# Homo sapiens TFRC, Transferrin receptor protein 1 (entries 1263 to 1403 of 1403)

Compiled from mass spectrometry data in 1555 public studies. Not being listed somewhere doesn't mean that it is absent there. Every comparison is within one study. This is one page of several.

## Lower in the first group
• human IMR-32 neuroblastoma cells stably transduced with shRNA lentivirus | PHLDA1 silencing vs control shRNA | 1.7x (n=5)
• human hiPSC-derived Ngn2-induced neurons vs human hiPSCs | Ngn2-induced neurons (18 days) vs hiPSCs | 1.8x (n=2)
• H9 human embryonic stem cells differentiating into induced neurons by NGN2 induction | day 1 vs day 0 of neuronal differentiation | 2x (n=2)
• H9 human embryonic stem cells differentiating into induced neurons by NGN2 induction | day 2 vs day 0 of neuronal differentiation | 2.7x (n=2)
• H9 human embryonic stem cells differentiating into induced neurons by NGN2 induction | day 4 vs day 0 of neuronal differentiation | 3.6x (n=2)
• H9 human embryonic stem cells differentiating into induced neurons by NGN2 induction | day 6 vs day 0 of neuronal differentiation | 2.8x (n=2); this study has 3 more such comparisons
• human iPSC-derived NGN2-induced glial-free excitatory neurons (igNeurons) differentiated from iPSCs | 9 days of differentiation vs undifferentiated iPSCs | 2.3x (n=3)
• human iPSC-derived NGN2-induced glial-free excitatory neurons (igNeurons) differentiated from iPSCs | day 40 neurons vs undifferentiated iPSCs | 3x (n=3)
• human iPSC-derived cells carrying doxycycline-inducible NGN2, cultured feeder-free | day 7 of neuronal induction vs undifferentiated iPSCs | 2.2x (n=3)
• human iPSC-derived cells carrying doxycycline-inducible NGN2, cultured feeder-free | day 14 of neuronal induction vs undifferentiated iPSCs | 1.9x (n=3)
• human induced pluripotent stem cells 201B7 vs human dermal fibroblasts HDF1388 in culture | iPSC 201B7 vs parental dermal fibroblasts | 4.3x (n=3)
• human induced pluripotent stem cells differentiated into keratinocytes in culture | day 17 of differentiation vs day 0 | 1.6x (n=5)
• human KOLF2.1J iPSCs differentiated into neurons in culture | day 3 of neuronal differentiation vs undifferentiated iPSCs | 2x (n=5)
• human KOLF2.1J iPSCs differentiated into neurons in culture | day 7 of neuronal differentiation vs undifferentiated iPSCs | 1.8x (n=5)
• human KOLF2.1J iPSCs differentiated into neurons in culture | day 10 of neuronal differentiation vs undifferentiated iPSCs | 1.7x (n=5)
• human KOLF2.1J iPSCs differentiated into neurons in culture | day 14 of neuronal differentiation vs undifferentiated iPSCs | 1.9x (n=5); this study has 2 more such comparisons
• human NGN3-inducible iPSC-derived neurons (NGN3m line) differentiated in culture | day 1 vs day 0 of doxycycline-induced NGN3 differentiation | 2.2x (n=3)
• human NGN3-inducible iPSC-derived neurons (NGN3m line) differentiated in culture | day 3 vs day 0 of doxycycline-induced NGN3 differentiation | 2.9x (n=3)
• human NGN3-inducible iPSC-derived neurons (NGN3m line) differentiated in culture | day 5 vs day 0 of doxycycline-induced NGN3 differentiation | 3.8x (n=3)
• human Ff-I01 iPSCs differentiated into hepatocyte-like cells in 2D culture | day 9 of differentiation vs day 0 iPSCs | 2.4x (n=3)
• human Ff-I01 iPSCs differentiated into hepatocyte-like cells in 2D culture | day 11 of differentiation vs day 0 iPSCs | 2.2x (n=3)
• human K562 cells with SNORD127 gene inactivated | PMA vs untreated, in SNORD127-inactivated cells | 3.7x (n=3)
• human K562 cells with SNORD98 gene inactivated | PMA vs untreated, in SNORD98-inactivated cells | 2.1x (n=4)
• human K562 cells with SNORD91A gene inactivated | PMA vs untreated, in SNORD91A-inactivated cells | 2.2x (n=4)
• human LNCaP cells grown in charcoal-stripped serum medium | 10 nM R1881 vs ethanol vehicle | 2x (n=3)
• human LUHMES cells differentiated towards neurons in culture | day 15 of differentiation vs day 0, wild type | 3.4x (n=3)
• human MCF7 breast cancer cells | CDS2 knockout vs control sgRNA | 1.5x (n=4)
• human MCF7 breast cancer cells | STARD7 shRNA knockdown vs control shRNA | 1.7x (n=3)
• human MCF-7 breast cancer cells | human plasma-like medium vs conventional DMEM, both in 2D culture | 1.9x (n=4)
• human MCF7 breast cancer cells | long-term estrogen-deprived (LTED) vs parental, both serum-starved and unstimulated | 1.6x (n=3)
• human MCF7 breast cancer cells | long-term estrogen-deprived (LTED) cells in their own estrogen-free medium vs parental cells in normal medium | 2.1x (n=3)
• human MCF7 breast cancer cells | long-term estrogen deprivation vs parental regular medium | 1.8x (n=3)
• human MDA-MB-231 breast cancer cells | NEDD4 siRNA knockdown vs control siRNA | 1.4x (n=3)
• human MKL-1 Merkel cell carcinoma cells | TA shRNA knockdown vs wild type (10 days) | 1.6x (n=3)
• human MM.1S multiple myeloma cells | pomalidomide (24 h) vs DMSO | 1.3x (n=2)
• human MM.1S multiple myeloma cells | palbociclib (24 h) vs DMSO | 1.5x (n=2)
• human MM.1S multiple myeloma cells | YKL-06-102 (24 h) vs DMSO | 1.7x (n=2)
• human MM1.S multiple myeloma cells | dexamethasone vs solvent control | 1.6x (n=4)
• human MM1.S multiple myeloma cells | dexamethasone plus spironolactone 10 µM vs solvent control | 1.7x (n=4)
• human MOLM-14 acute myeloid leukemia cells | 100 nM crenolanib vs DMSO control | 2.1x (n=3)
• human MOLM-14 acute myeloid leukemia cells | crenolanib plus HPI-1 combination vs DMSO control | 2.2x (n=3)
• extracellular vesicles secreted by human MOLM-14 acute myeloid leukemia cells | 100 nM crenolanib vs DMSO control | 2.1x (n=3)
• extracellular vesicles secreted by human MOLM-14 acute myeloid leukemia cells | 10 nM crenolanib plus 50 nM HPI-1 vs DMSO control | 2.1x (n=3)
• surface proteins of human monocyte-derived macrophages differentiated in culture from CD14+ blood monocytes | interferon gamma (M1 polarisation) vs M-CSF-only control | 1.9x (n=2)
• primary human monocyte-derived macrophages differentiated in vitro from blood CD14+ monocytes | M2a (M-CSF, then IL-4 and IL-13) vs M1 (GM-CSF, then LPS and IFN-γ) | 3.8x (n=4)
• human MRC-5 lung fibroblast cells | baicalein vs control, both stimulated with TGF-β1 | 1.6x (n=3)
• monocyte-derived myeloid cells from healthy human blood donors | CAF-induced MDSC vs immature dendritic cells | 1.7x (n=3)
• immortalized human skeletal muscle cells (7304.1 line) in differentiation medium | USP18 knockdown vs control siRNA, both in differentiation medium | 1.9x (n=3)
• neural progenitor cells differentiated from human induced pluripotent stem cells vs human induced pluripotent stem cells | neural progenitor cells vs pluripotent stem cells | 2.6x (n=6)
• 3D neural stem cell spheroids derived from human SBAD2 iPSCs by neural induction vs human SBAD2 induced pluripotent stem cells | day 21 neural stem cells vs day 0 iPSCs | 4.2x (n=5)
• human high-grade serous ovarian cancer cells | MEK inhibitor (72 h) vs DMSO | 1.9x (n=3)
• human PaTu-8902 pancreatic cancer cells | 5 uM brequinar (7 days) vs DMSO | 1.5x (n=3)
• human POE Ewing sarcoma cells with doxycycline-inducible EWSR1-FLI1 shRNA | doxycycline-induced EWSR1-FLI1 knockdown vs untreated | 1.6x (n=3)
• human RD-ES Ewing sarcoma cells with doxycycline-inducible EWSR1-FLI1 shRNA | doxycycline-induced EWSR1-FLI1 knockdown vs untreated | 1.5x (n=3)
• human ReNcell neural stem cells differentiated into neurons | day 3 vs day 0 of neuronal induction, 2D culture | 2.3x (n=2)
• human ReNcell neural stem cells differentiated into neurons | day 8 vs day 0 of neuronal induction, 2D culture | 3.4x (n=2)
• human ReNcell neural stem cells differentiated into neurons | day 18 vs day 0 of neuronal induction, 2D culture | 2.2x (n=2)
• human ReNcell neural stem cells differentiated into neurons | day 3 vs day 0 of neuronal induction, 3D culture | 1.4x (n=2)
• human ReNcell neural stem cells differentiated into neurons | day 8 vs day 0 of neuronal induction, 3D culture | 1.4x (n=2)
• human SEM B-cell acute lymphoblastic leukemia cells carrying an auxin-inducible degron on CTCF | CTCF degradation by IAA (48 h) vs untreated | 1.6x (n=3)
• human SH-SY5Y neuroblastoma cells | differentiated vs undifferentiated, wild type | 1.7x (n=3)
• human SH-SY5Y neuroblastoma cells | retinoic acid then retinoic acid plus TPA in 10% FBS for 6 days vs undifferentiated | 1.9x (n=3)
• human SK-ES-1 Ewing sarcoma cells with doxycycline-inducible EWSR1-FLI1 shRNA | doxycycline-induced EWSR1-FLI1 knockdown vs untreated | 2x (n=3)
• human SW1222 colorectal cancer cells | acidic pH 6.4 vs pH 7.4, both in hypoxia | 1.8x (n=3)
• human SW620 colorectal adenocarcinoma cells vs human SW480 colorectal adenocarcinoma cells | SW620 vs SW480 cells | 2.3x (n=3)
• syncytiotrophoblasts differentiated in culture from human trophoblast stem cells | BAP1 overexpression vs control, after syncytiotrophoblast differentiation | 2x (n=3)
• human T47D breast cancer cells | FGF1 for 72 h vs untreated, FGFR2 knockout | 1.6x (n=3)
• laser-microdissected grey matter of temporal cortex from human post-mortem brain | semantic dementia vs non-demented controls | 2.1x (n=22)
• human THP-1 monocytic cells | 40 nM bis-HTE-dd-cGAMP for 18 h vs untreated | 2x (n=4)
• PMA-differentiated human THP-1 macrophages | heat-inactivated MVA (12 h) vs mock-infected (12 h) | 1.3x (n=2)
• human naive pluripotent stem cells differentiated in 2D culture toward trophectoderm | 2% DMSO vs N2B27 medium without DMSO | 1.8x
• human U1 promonocytic cells latently infected with HIV-1 | DON vs untreated | 1.4x (n=3)
• human U1 promonocytic cells latently infected with HIV-1 | DON plus prostratin vs untreated | 1.6x (n=3)
• human U937 promonocytic cells | DON vs untreated | 1.3x (n=3)
• human U937 promonocytic cells | DON plus prostratin vs untreated | 1.5x (n=3)
• human WaGa Merkel cell carcinoma cells | TA shRNA knockdown vs no knockdown, both with doxycycline for 9 days | 1.5x (n=3)

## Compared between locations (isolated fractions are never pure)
• Homo sapiens A549 cells | late vs early endosomes, infected without amphotericin B | 2.2x lower (n=3)
• Homo sapiens extracellular vesicles | adipocyte-fraction EVs vs stromal vascular fraction EVs | 2.6x higher (n=11)
• Homo sapiens ascites | EV-rich SEC fraction vs bulk protein SEC fraction | 26x higher (n=12)
• extracellular vesicles isolated by density gradient from postmortem brain tissue of individuals with Alzheimer's disease | density fraction 4 (endo-lysosomal-enriched EVs) vs fraction 1 (plasma membrane-enriched EVs) | 2.8x higher (n=8)
• extracellular vesicles isolated by density gradient from postmortem brain tissue of individuals with Alzheimer's disease | density fraction 7 (mitochondria-enriched EVs) vs fraction 4 (endo-lysosomal-enriched EVs) | 1.9x lower (n=8)
• archival FFPE triple-negative breast cancer tissue, laser-microdissected cellular neighborhoods | immune-enriched vs tumor-enriched cellular neighborhood | 1.7x higher (n=4)
• Homo sapiens cardiac progenitor cells extracellular vesicles | P1 subpopulation vs unfractionated bulk sEVs | 1.5x higher (n=4)
• Homo sapiens cardiac progenitor cells extracellular vesicles | P2 subpopulation vs unfractionated bulk sEVs | 1.7x higher (n=4)
• small extracellular vesicles from human cardiac progenitor cell cultures, SEC-separated | P3 vs P2 subpopulation | 1.6x lower (n=4)
• Homo sapiens CD4+ T cells | membrane/organelle fraction vs cytosol, resting cells | 2.2x higher (n=3)
• cortical brain tissue of healthy adult humans | isolated cerebral vessels vs bulk cortical tissue | 16x higher (n=4)
• FACS-sorted cells from human cerebral organoids carrying a DCX-YFP reporter | DCX-YFP positive vs negative cells, time point 3 | 7.3x lower (n=3)
• Homo sapiens cerebrospinal fluid | extracellular vesicles vs input CSF | 6.5x higher (n=2, technical repeats)
• Homo sapiens cultured cells | nucleus vs cytoplasm in mock-infected cells | 9.9x lower (n=4)
• conditioned medium of human DiFi colorectal cancer cells | exomeres vs extracellular vesicle pellet, 3D culture | 2.2x higher (n=3)
• Homo sapiens | embryonic stem cells vs foreskin fibroblasts | 3.3x lower (n=3)
• laser-capture microdissected formalin-fixed lung tissue from humans | epithelium overlying fibroblastic foci vs IPF alveoli | 2.7x higher (n=11)
• Homo sapiens | fibroblasts vs iPSCs | 2.6x higher (n=3)
• Homo sapiens | foreskin fibroblasts vs H9 embryonic stem cells | 2.2x higher (n=3)
• Homo sapiens | foreskin fibroblasts vs HS980 embryonic stem cells | 1.8x higher (n=3)
• Homo sapiens foreskin fibroblasts | nuclear vs cytoplasmic fraction, mock-infected | 2.4x lower (n=3)
• Homo sapiens plasma membrane | HBMEC/ciB vs hCMEC/D3 plasma membrane | 4.1x lower (n=3)
• Homo sapiens HEK293F cells | nuclear fraction vs cytoplasmic fraction | 2.5x lower (n=4)
• human HEK293T cells expressing cleavable epitope-tagged REEP5 | microsomes vs cell lysate | 3.7x higher (n=3)
• human HEK293T cells expressing cleavable epitope-tagged SEC61b | microsomes vs cell lysate | 2.9x higher (n=3)
• Homo sapiens | hepatic stellate cells vs hepatocytes | 14x higher (n=3)
• Homo sapiens | HepG2 cells vs PH5CH hepatocytes | 2.1x lower (n=3)
• Homo sapiens | HLE cells vs PH5CH hepatocytes | 1.9x lower (n=3)
• Homo sapiens | HT-29 cells vs iPSCs | 4.3x higher (n=3)
• Homo sapiens | Huh-7 Lunet hepatoma cells vs HEK293 cells | 3.3x higher (n=4)
• extracellular vesicles from conditioned medium of human Jurkat cells | 100,000 g pellet vs 10,000 g pellet | 2.1x higher (n=3)
• sorted cells of the IDH1-mutant astrocytoma-derived line LGG275 after growth factor withdrawal | CD44-negative GLAST-negative oligodendrocyte-like cells vs CD44-positive GLAST-positive astrocyte-like cells | 2.2x lower (n=3)
• Homo sapiens | low-density vs normal-density neutrophils, both from G-CSF-treated donors | 34x higher (n=6)
• laser-microdissected formalin-fixed paraffin-embedded lung sections from people with idiopathic pulmonary fibrosis | blood vessels vs alveoli | 8.6x higher (n=3)
• Homo sapiens | MCF-7 vs HEK293 cells | 1.9x higher (n=3)
• extracellular vesicles from human MDA-MB-231 breast cancer cells | MoVes vs small EVs | 2.6x higher (n=3)
• Homo sapiens extracellular vesicles | MDA-MB-453 exosomes vs MCF7 exosomes | 1.6x higher (n=4)
• human neural stem cells | nucleus vs cytosol | 1.6x higher (n=4)
• Homo sapiens | PC3 vs 22RV1 cells, both vehicle controls in full medium | 7.1x higher (n=2)
• Homo sapiens | RKO cells vs iPSCs | 2.7x higher (n=3)
• human SW480 colorectal cancer cells | small extracellular vesicles vs cell lysate | 6.7x higher (n=3)
• human SW480 colorectal cancer cells | large extracellular vesicles vs cell lysate | 5.4x higher (n=3)
• human SW480 colorectal cancer cells | small membrane-bound remnants vs cell lysate | 3.1x higher (n=3)
• human SW620 colorectal cancer cells | small extracellular vesicles vs cell lysate | 2.5x higher (n=3)

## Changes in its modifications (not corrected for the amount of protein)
• K128 acetylation (P02786): human HAP1 cells | HDAC3 knockout with catalytically inactive HDAC3 vs wild type | 1.6x lower (n=3)
• K231 acetylation (P02786): human HAP1 cells | HDAC3 knockout with catalytically inactive HDAC3 vs wild type | 1.4x lower (n=3)
• K344 acetylation (P02786): human HAP1 cells | HDAC3 knockout with catalytically inactive HDAC3 vs wild type | 1.4x lower (n=3)
• K39 ubiquitination (GlyGly-Lys) (P02786): human A549-ACE2 cells | SARS-CoV-2 infection (24 h) vs mock | 3.3x higher (n=4)
• K514 acetylation (P02786): human HAP1 cells | HDAC3 knockout with catalytically inactive HDAC3 vs wild type | 1.5x lower (n=3)
• K53 ubiquitination (GlyGly-Lys) (P02786): human A549-ACE2 cells | SARS-CoV-2 infection (24 h) vs mock | 6.2x higher (n=4)
• K58 ubiquitination (GlyGly-Lys) (P02786): human A549-ACE2 cells | SARS-CoV-2 infection (24 h) vs mock | quantified only in SARS-CoV-2 24 h (n=4)
• K665 acetylation (P02786): human HAP1 cells | HDAC3 knockout with catalytically inactive HDAC3 vs wild type | 1.3x lower (n=3)
• S10 phosphorylation (P02786): human BL-2 Burkitt lymphoma cells | 30 min anti-IgM stimulation vs unstimulated, both with DMSO solvent | 1.6x higher (n=2)
• S10 phosphorylation (P02786): human DLD-1 cells | 10% serum (10 min) vs untreated | 2.5x lower (n=4)
• S19 phosphorylation (P02786): human HCT116 cells | Salmonella infection (30 min) vs uninfected | 3.4x higher (n=3)
• S19 phosphorylation (P02786): human HCT116 cells | Salmonella infection (2 h) vs uninfected | 2.3x higher (n=3)
• S19 phosphorylation (P02786): human HCT116 cells | Salmonella infection for 2 h vs 30 min | 1.6x lower (n=3)
• S19 phosphorylation (P02786): human PANC-1 pancreatic carcinoma cells | vvDD-IL2 vaccinia virus infection vs mock | 2.1x higher (n=4)
• S24 phosphorylation (P02786): human BL-2 Burkitt lymphoma cells | 30 min anti-IgM stimulation vs unstimulated, both with DMSO solvent | 2.1x higher (n=2)
• S24 phosphorylation (P02786): human cardiac myocytes (HCM) in culture | 10% serum (10 min) vs untreated | 1.9x lower (n=4)
• S34 phosphorylation (P02786): human MCF7 breast cancer cells | long-term estrogen-deprived (LTED) cells in their own estrogen-free medium vs parental cells in normal medium | 31x lower (n=3)
• S34 phosphorylation (P02786): human retinal pigment epithelial cells | okadaic acid vs untreated | 2x higher (n=3)
• S34 phosphorylation (P02786): human RPE-1 retinal pigment epithelial cells | DYRK1A(WT)-SFB overexpression vs parental | 1.8x higher (n=4)
• S34 phosphorylation (P02786): human RPE-1 retinal pigment epithelial cells | kinase-dead DYRK1A(K188R)-SFB vs wild-type DYRK1A-SFB overexpression | 2.2x lower (n=4)
• T21 phosphorylation (P02786): human HCT116 cells | Salmonella infection (30 min) vs uninfected | 1.9x higher (n=3)